**Sodium-dependent lysophosphatidylcholine symporter 1 (Mfsd2a) in Mus musculus**

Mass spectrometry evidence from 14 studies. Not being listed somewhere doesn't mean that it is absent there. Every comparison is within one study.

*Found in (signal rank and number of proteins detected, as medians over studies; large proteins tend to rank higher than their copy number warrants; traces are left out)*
brain endothelial cells — no. 1900 of 5500 (3 studies, 1500 to 2600)
dorsal root ganglion — no. 4300 of 8800 (2 studies, 2500 to 6100)
forebrain — no. 4600 of 7600 (1 study)

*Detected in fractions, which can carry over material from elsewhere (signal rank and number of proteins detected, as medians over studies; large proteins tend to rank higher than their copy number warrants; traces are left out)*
brain microvessels, microvascular fragments — no. 2300 of 9100 (1 study)

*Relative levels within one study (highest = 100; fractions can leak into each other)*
dorsal root ganglion 100, dorsal spinal cord 41, paw skin 35
fractions of neural stem cells: nucleus 100, whole 47

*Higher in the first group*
wild-type C. rodentium-attached cells (6 dpi) vs uninfected, in EpCAM+ colonic epithelial cells sorted from distal colon of C57BL/6 mice: 7.8x (n=3)
CRM12 C. rodentium-attached cells (6 dpi) vs uninfected, in EpCAM+ colonic epithelial cells sorted from distal colon of C57BL/6 mice: 6.8x (n=3)
TCR restimulation (4 h) vs unstimulated, in cytotoxic CD8+ T cells (CTL) generated in culture from P14 TCR-transgenic mouse lymphocytes: quantified only in TCR 4 h (n=3)
oxaliplatin (50 uM, 48 h) vs vehicle, in cultured dorsal root ganglion explants of adult wild-type mice: 1.7x (n=4)
CYLD-deficient vs wild-type, day 3 of reprogramming, in mouse embryonic fibroblasts and early iPSC colonies during reprogramming with Yamanaka factors: 2.2x (n=3)
day 3 vs day 0 of reprogramming, wild-type, in mouse embryonic fibroblasts and early iPSC colonies during reprogramming with Yamanaka factors: 2.3x (n=3)
day 3 vs day 0 of reprogramming, CYLD-deficient, in mouse embryonic fibroblasts and early iPSC colonies during reprogramming with Yamanaka factors: 3.4x (n=3)
high-fat diet vs normal chow diet, in liver of mice: 2.4x (n=8)

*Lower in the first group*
spared nerve injury vs sham surgery, 14 days after, in sciatic nerve of 4-week-old male mice: 2.1x (n=6)

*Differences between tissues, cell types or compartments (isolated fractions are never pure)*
brain capillary fraction vs whole brain lysate, in Mus musculus: 22x higher (n=4)
isolated brain endothelial cells vs full brain tissue, in Mus musculus: quantified only in Brain endothelial cells (n=4)
dorsal spinal cord vs dorsal root ganglia, in Mus musculus: 2.4x lower (n=6)
nucleus vs whole cell input, in mouse neural stem cells: 2.1x higher (n=4)